Title: RPL3 (Large ribosomal subunit protein uL3) in Homo sapiens [P39023] (entries 1 to 263 of 1318)

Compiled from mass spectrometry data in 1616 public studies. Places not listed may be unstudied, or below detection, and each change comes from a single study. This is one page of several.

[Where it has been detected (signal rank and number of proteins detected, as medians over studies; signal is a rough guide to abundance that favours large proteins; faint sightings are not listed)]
* patient-derived tumoroids: #18 of 6600 (1 study)
* VL-17A cells: #26 of 6100 (1 study)
* U1 cells (Homo sapiens with Human immunodeficiency virus 1): #31 of 6400 (1 study)
* H1792 cells: #22 of 2900 (1 study)
* Merkel cell carcinoma xenograft tumor (Homo sapiens with Mus musculus): #50 of 11000 (1 study)
* fibroblasts (Homo sapiens with Human betaherpesvirus 5): #45 of 6900 (1 study)
* valve interstitial cells: #50 of 7600 (1 study)
* H9 embryonic stem cells: #40 of 4600 (1 study)
* LS180 cells: #64 of 11000 (1 study)
* KM12L4a cells: #47 of 5600 (1 study)
* Huh7 cells (Homo sapiens with MERS coronavirus): #54 of 6900 (1 study)
* EGI-1 cells: #53 of 5800 (1 study)
* pericytes: #61 of 6500 (1 study)
* hematopoietic stem cells: #46 of 3500 (1 study)
* iPSC-derived astrocytes (Homo sapiens with JC polyomavirus): #68 of 7600 (1 study)
* KCNR cells: #73 of 8700 (1 study)
* KG-1 cells: #61 of 6000 (1 study)
* imBMEP-A cells: #47 of 3500 (1 study)
* JeKo-1 cells: #60 of 5500 (1 study)
* WM-266-4 cells: #40 of 2500 (1 study)
* low-grade serous ovarian cancer cells: #48 of 3400 (1 study)
* limbal epithelial stem cells: #53 of 4100 (1 study)
* KM12 cells: #62 of 5500 (2 studies, 29 to 94)
* 293T cells (Homo sapiens with Severe acute respiratory syndrome coronavirus 2): #73 of 7600 (1 study)
* MAST109 cells: #79 of 8700 (1 study)
* liver sinusoidal endothelial cells: #70 of 6800 (1 study)
* A549 cells (Homo sapiens with Human adenovirus C serotype 5): #64 of 5600 (1 study)
* fibroblasts (Homo sapiens with human cytomegalovirus): #70 of 6600 (1 study)
* cultured cancer cells: #80 of 8300 (1 study)
* SIG-M5 cells: #67 of 5800 (1 study)
* SK-MEL-28 cells: #74 of 7000 (2 studies, 64 to 84)
* Mast97 cells: #83 of 8700 (1 study)
* MD55A3 cells: #78 of 7700 (1 study)
* colon cancer cells: #70 of 6100 (1 study)
* OCI-AML5 cells: #69 of 5900 (1 study)
* SD-1 cells: #68 of 5700 (1 study)
* luminal progenitor cells: #70 of 5800 (1 study)
* WM239A cells: #78 of 7200 (1 study)
* Flp-In 293 cells: #81 of 7700 (1 study)
* LNCaP AI cells: #77 of 6700 (1 study)
* RCC4 cells: #77 of 6300 (1 study)
* PLB-985 cells: #75 of 5900 (1 study)
* NCI-H1568 cells: #83 of 7200 (1 study)
* SEM cells: #89 of 8100 (1 study)
* infected red blood cells (Plasmodium falciparum with Homo sapiens): #44 of 1900 (1 study)
* LUHMES cells: #70 of 4700 (2 studies, 53 to 88)
* SNU-C5 cells (Homo sapiens with Escherichia coli): #99 of 9100 (1 study)
* HaCaT cells (Homo sapiens with Human alphaherpesvirus 1): #79 of 5800 (1 study)
* KBM-7 cells: #91 of 7500 (1 study)
* QBI-293 cells: #88 of 7000 (1 study)
* UT-7 cells: #82 of 5900 (1 study)
* SKM-1 cells: #83 of 6000 (1 study)
* OCI-AML2 cells: #78 of 5200 (2 studies, 76 to 81)
* 293T cells: #80 of 5400 (2 studies, 75 to 84)
* tumor pericytes: #82 of 5600 (1 study)
* induced hepatocytes: #84 of 5900 (1 study)
* NLF cells: #67 of 3600 (1 study)
* cultured breast cell line: #94 of 6900 (1 study)
* HEL92.1.7 cells: #87 of 5800 (1 study)
* low-grade serous ovarian carcinoma cell lines: #85 of 5500 (1 study)
* HFFF2 cells (Homo sapiens with Human betaherpesvirus 5): #95 of 6800 (1 study)
* gastric cancer cell lines: #100 of 7500 (1 study)
* OKF6/TERT1 cells: #75 of 4100 (1 study)
* HAP1 cells: #99 of 7100 (11 studies, middle half 82 to 150)
* SCaBER cells: #87 of 5400 (1 study)
* KG-1a cells: #92 of 6000 (1 study)
* GP2d cells: #94 of 6200 (1 study)
* BT40 cells: #83 of 4600 (1 study)
* bronchial epithelial cells: #75 of 3700 (3 studies, 66 to 110)
* CD34+ hematopoietic stem/progenitor cells: #100 of 7000 (1 study)
* SET-2 cells: #96 of 5900 (1 study)
* Ishikawa cells: #92 of 5400 (2 studies, 43 to 140)
* GAMG cells: #100 of 7000 (2 studies, 91 to 120)
* NALM-6 cells: #110 of 8100 (1 study)
* adipose-derived stem cells: #70 of 3100 (1 study)
* EOL-1 cells: #98 of 5900 (1 study)
* MEG-01 cells: #110 of 7300 (2 studies, 93 to 130)
* 1321N1 cells: #130 of 11000 (1 study)
* SK-MEL-147 cells: #120 of 8000 (1 study)
* SNU-C5 cells: #120 of 8000 (1 study)
* NBL-S cells: #81 of 3900 (1 study)
* cancer cell lines: #110 of 6900 (2 studies, 42 to 180)
* A549 cells (Homo sapiens with Influenza A virus): #110 of 7100 (4 studies, 62 to 200)
* Huh7 cells (Homo sapiens with SARS coronavirus): #100 of 6500 (1 study)
* BLM cells: #120 of 7700 (1 study)
* hepatic stellate cells: #100 of 6400 (1 study)
* RKO cells: #98 of 5600 (8 studies, middle half 69 to 140)
* KMS-34 cells: #90 of 4700 (1 study)
* BJ-5ta cells: #110 of 6400 (1 study)
* renal proximal tubular epithelial cells (Homo sapiens with BK polyomavirus): #120 of 7500 (1 study)
* astrocytes (Homo sapiens with Severe acute respiratory syndrome coronavirus 2): #100 of 5600 (1 study)
* ML-2 cells: #100 of 5800 (1 study)
* iPSC-derived cardiac cells: #110 of 6800 (1 study)
* glioma stem cells: #110 of 7000 (3 studies, 20 to 120)
* A673 cells: #100 of 5900 (2 studies)
* HFFF-TERT fibroblasts (Homo sapiens with Vaccinia virus): #110 of 6900 (2 studies, 110 to 120)
* prostate cancer organoids: #120 of 7100 (1 study)
* urothelial cells (Homo sapiens with BK polyomavirus): #120 of 7500 (1 study)
* Ewing sarcoma cells: #120 of 7300 (1 study)
* HT-1080 cells: #99 of 5000 (5 studies, 38 to 180)
* T-REx-293 cells: #120 of 7100 (2 studies, 110 to 130)
* SiHa cells (Homo sapiens with Human papillomavirus type 16): #88 of 3900 (1 study)
* THP-1 cells (Homo sapiens with Semliki Forest virus): #99 of 4900 (1 study)
* MNT-1 cells: #110 of 5800 (2 studies, 95 to 120)
* HFFF-TERT fibroblasts: #120 of 6900 (2 studies)
* renal proximal tubular epithelial cells: #120 of 7500 (1 study)
* astrocytes (Homo sapiens with Human immunodeficiency virus 1 with Severe acute respiratory syndrome coronavirus 2): #110 of 5600 (1 study)
* enteroids: #110 of 6300 (1 study)
* OCI cells: #77 of 2900 (1 study)
* MV4-11 cells: #110 of 6300 (6 studies, 82 to 260)
* DAOY cells: #110 of 5900 (2 studies, 26 to 200)
* VCaP cells: #120 of 7100 (1 study)
* breast cell lines: #71 of 2300 (1 study)
* A2780 cells: #130 of 7300 (3 studies, 120 to 200)
* OCI-Ly1 cells: #130 of 7900 (1 study)
* U-937 cells: #100 of 4900 (7 studies, 42 to 340)
* urothelial cells: #130 of 7500 (1 study)
* 1BR3-hTERT cells: #130 of 7400 (1 study)
* Huh7 cells (Homo sapiens with Severe acute respiratory syndrome coronavirus 2): #110 of 5900 (2 studies, 100 to 130)
* MM6 cells: #120 of 5900 (1 study)
* HEK293 Flp-In cells: #140 of 8400 (1 study)
* ME-1 cells: #120 of 5800 (1 study)
* SK-N-SH cells (Homo sapiens with West Nile virus): #86 of 3200 (1 study)
* SK-N-SH cells (Homo sapiens with Japanese encephalitis virus): #86 of 3200 (1 study)
* kidney tubular epithelial cells: #150 of 9200 (1 study)
* SKOV3-IP1 cells: #120 of 6300 (1 study)
* RD cells (Homo sapiens with Enterovirus A71): #78 of 2600 (1 study)
* D283 Med cells: #150 of 9600 (1 study)
* HK-2 cells: #100 of 4600 (2 studies, 79 to 130)
* CD34+ bone marrow cells: #99 of 4100 (1 study)
* pancreatic islets: #110 of 4700 (3 studies, 87 to 120)
* SH-SY5Y cells: #130 of 7100 (15 studies, middle half 100 to 220)
* A375 cells: #120 of 5600 (16 studies, middle half 100 to 150)
* MelJuSo cells: #110 of 5000 (2 studies, 91 to 130)
* bronchial epithelial cells (Homo sapiens with Severe acute respiratory syndrome-related coronavirus): #120 of 5400 (1 study)
* SeAx cells: #92 of 3500 (1 study)
* Mono-Mac-6 cells: #120 of 6000 (1 study)
* C-28/I2 cells: #97 of 3800 (1 study)
* A1847 cells: #100 of 4400 (1 study)
* RS4;11 cells: #120 of 5800 (1 study)
* OCI-AML3 cells: #100 of 4300 (3 studies, 73 to 130)
* osteoblasts: #130 of 7100 (1 study)
* ES-2 cells: #110 of 4800 (1 study)
* Huh7 cells: #130 of 6500 (14 studies, middle half 100 to 230)
* Ramos cells: #110 of 4500 (5 studies, 19 to 120)
* GSC456 glioblastoma stem cells: #130 of 7000 (1 study)
* A549-ACE2 cells: #120 of 5700 (3 studies, 66 to 190)
* epithelial cells: #86 of 2900 (1 study)
* embryonic stem cells: #140 of 7100 (6 studies, 67 to 1100)
* NCI-H1975 cells: #120 of 5500 (2 studies, 110 to 130)
* induced pluripotent stem cells: #140 of 7000 (20 studies, middle half 110 to 250)
* diffuse intrinsic pontine glioma cells: #83 of 2600 (1 study)
* SK-N-SH cells: #94 of 3300 (1 study)
* N/TERT keratinocytes: #110 of 4700 (1 study)
* metastatic pancreatic ductal adenocarcinoma tumor: #140 of 7000 (1 study)
* LS1034 cells: #150 of 7900 (1 study)
* HPNE cells: #84 of 2600 (2 studies, 55 to 110)
* bronchial epithelial cells (Homo sapiens with Severe acute respiratory syndrome coronavirus 2): #120 of 5400 (1 study)
* HEK293T cells (Homo sapiens with Severe acute respiratory syndrome coronavirus 2): #120 of 5200 (1 study)
* bone marrow plasma cells: #100 of 3900 (1 study)
* CHP-212 cells: #73 of 1900 (1 study)
* ACH-3P cells: #85 of 2600 (1 study)
* pericytes (Homo sapiens with Human immunodeficiency virus 1 with Severe acute respiratory syndrome coronavirus 2): #140 of 6500 (1 study)
* MM.1S cells: #130 of 5600 (8 studies, middle half 85 to 190)
* HCT116 cells: #120 of 5400 (31 studies, middle half 86 to 180)
* A431 cells: #130 of 6200 (4 studies, 49 to 370)
* pancreas: #100 of 3600 (6 studies, 52 to 1000)
* SK-N-BE(2) cells (Homo sapiens with Human alphaherpesvirus 3): #130 of 5600 (1 study)
* NB4 cells: #120 of 4900 (2 studies, 82 to 160)
* IGROV1 cells: #120 of 5200 (1 study)
* DLD-1 cells: #110 of 4200 (8 studies, middle half 96 to 180)
* Hep3B2.1-7 cells: #140 of 6600 (1 study)
* SK-MEL-2 cells: #140 of 6600 (1 study)
* AC16 cells (Homo sapiens with Severe acute respiratory syndrome coronavirus 2): #120 of 4400 (1 study)
* T-ALL cells: #120 of 4800 (2 studies, 40 to 200)
* mesenchymal stem cells: #120 of 4800 (4 studies, 100 to 130)
* HFFF-TERT fibroblasts (Homo sapiens with Human betaherpesvirus 5): #150 of 7000 (2 studies, 120 to 180)
* PSN1 cells: #170 of 8900 (1 study)
* Calu-3 cells (Homo sapiens with Severe acute respiratory syndrome coronavirus 2): #150 of 7400 (4 studies, 130 to 240)
* HepAD38 cells: #120 of 4400 (1 study)
* HEK293T cells: #130 of 4900 (49 studies, middle half 88 to 200)
* Flp-In T-REx 293 cells: #170 of 8300 (1 study)
* PANC-1 cells: #130 of 5300 (9 studies, middle half 120 to 180)
* RH36 cells: #120 of 4300 (1 study)
* HT-29 cells: #160 of 7100 (6 studies, 11 to 340)
* HEK293 cells: #140 of 5400 (53 studies, middle half 100 to 200)
* A375R cells: #140 of 5600 (1 study)
* activated CD4+ T cells: #110 of 3400 (1 study)
* HPDE cells: #93 of 2500 (1 study)
* SK-N-SH cells (Homo sapiens with Severe acute respiratory syndrome coronavirus 2): #130 of 4600 (1 study)
* A431/CCKBR cells: #110 of 3500 (1 study)
* Caco-2 cells (Homo sapiens with Severe acute respiratory syndrome coronavirus 2): #130 of 5100 (4 studies, 120 to 200)
* MCF7 and T47D cells: #160 of 7400 (1 study)
* U251 cells: #140 of 5400 (3 studies, 82 to 160)
* SUIT-2 cells: #93 of 2500 (1 study)
* peripheral blood leukemia cells: #140 of 5600 (3 studies)
* SaOS-2 cells: #160 of 7000 (1 study)
* HFFF2 cells: #150 of 6700 (1 study)
* iPSC-derived myoblasts: #140 of 5700 (1 study)
* MDA-MB-468 cells: #150 of 6200 (4 studies, 110 to 310)
* A549-ACE2 cells (Homo sapiens with Severe acute respiratory syndrome coronavirus 2): #140 of 5700 (3 studies, 69 to 180)
* KM12C cells: #160 of 6800 (1 study)
* A-498 cells: #160 of 7400 (1 study)
* hCMEC/D3 cells: #140 of 5500 (2 studies, 93 to 190)
* Kasumi-1 cells: #130 of 4500 (3 studies, 69 to 530)
* lymphoma cell lines: #180 of 9100 (1 study)
* LP-1 cells: #170 of 8100 (1 study)
* dermal microvascular endothelial cells: #160 of 6700 (2 studies, 140 to 170)
* A549 cells (Homo sapiens with Simian adenovirus Y25 with Severe acute respiratory syndrome coronavirus 2): #150 of 6400 (1 study)
* MIA PaCa-2 cells: #140 of 5200 (12 studies, middle half 100 to 180)
* pericytes (Homo sapiens with Severe acute respiratory syndrome coronavirus 2): #150 of 6500 (1 study)
* PL-21 cells: #150 of 5700 (1 study)
* HSMM-C3 cells: #120 of 4100 (1 study)
* Jurkat cells: #140 of 5600 (19 studies, middle half 110 to 230)
* AC16 cells: #160 of 6500 (2 studies, 98 to 210)
* HLE-B3 cells: #130 of 4600 (1 study)
* OPM-2 cells: #180 of 8100 (1 study)
* trophectoderm-like cells: #180 of 8600 (1 study)
* LPS141 cells: #160 of 6600 (1 study)
* RPE1 cells: #110 of 3000 (6 studies, 50 to 270)
* iPSC-derived cardioids: #130 of 4600 (1 study)
* lung microvascular endothelial cells: #140 of 4600 (1 study)
* SW48 cells: #120 of 3400 (1 study)
* SUM159PT cells: #150 of 5600 (6 studies, 62 to 310)
* U-87 MG cells: #140 of 5200 (4 studies, 110 to 250)
* 22Rv1 cells: #140 of 5100 (9 studies, middle half 100 to 220)
* peripheral blood AML blasts: #150 of 5500 (1 study)
* Capan-2 cells: #120 of 3700 (2 studies)
* H441 cells: #180 of 7600 (3 studies, 160 to 190)
* HUVEC: #160 of 6000 (7 studies, 130 to 290)
* skin organoid epidermis: #170 of 7100 (1 study)
* HFE145 cells: #100 of 2400 (1 study)
* A549 cells: #160 of 6200 (33 studies, middle half 120 to 220)
* BE(2)-C cells: #150 of 5400 (2 studies, 62 to 240)
* KM12SM cells: #170 of 6700 (1 study)
* THP-1 cells (Homo sapiens with Mycobacterium marinum): #120 of 3100 (1 study)
* SK-N-BE(2) cells: #170 of 6600 (2 studies, 130 to 210)
* HFF-1 cells (Homo sapiens with Monkeypox virus): #120 of 3000 (1 study)
* prostate cancer cells: #140 of 4500 (4 studies, 100 to 490)
* naive T cells: #150 of 5400 (1 study)
* SW480 cells: #170 of 6700 (8 studies, middle half 140 to 240)
* colorectal cancer organoids: #170 of 6200 (3 studies, 160 to 260)
* cholangiocytes: #180 of 7500 (1 study)
* hTERT RPE-1 cells: #180 of 7100 (3 studies, 95 to 260)
* fibroblasts: #160 of 5700 (6 studies, 80 to 240)
* NIH:OVCAR-3 cells: #150 of 4900 (1 study)
* astrocytes: #130 of 4000 (3 studies, 63 to 320)
* pancreatic cancer cells: #170 of 6300 (3 studies, 72 to 480)
* LM2 cells: #180 of 7400 (1 study)
* giant cell tumor of bone cells: #180 of 7000 (1 study)
* NCI-H2030 cells: #160 of 5600 (2 studies, 140 to 180)
* MEL202 R625G-DEG cells: #190 of 7900 (1 study)
* cytotrophoblast progenitor cells: #120 of 2900 (1 study)
* MDA-MB-435 cells: #97 of 2000 (1 study)
* NCI-H838 cells: #120 of 3100 (1 study)
* MDA-MB-231 cells: #140 of 4200 (39 studies, middle half 92 to 210)
* hESC-derived organoids: #180 of 7200 (1 study)
* WI-38 cells: #110 of 2500 (1 study)
* embryoid bodies: #190 of 7200 (1 study)
* SU.86.86 cells: #200 of 7900 (1 study)
* SNU-423 cells: #180 of 6600 (1 study)
* trophoblast stem cells: #160 of 5200 (2 studies, 140 to 180)
* HMy2.C1R cells: #200 of 7700 (1 study)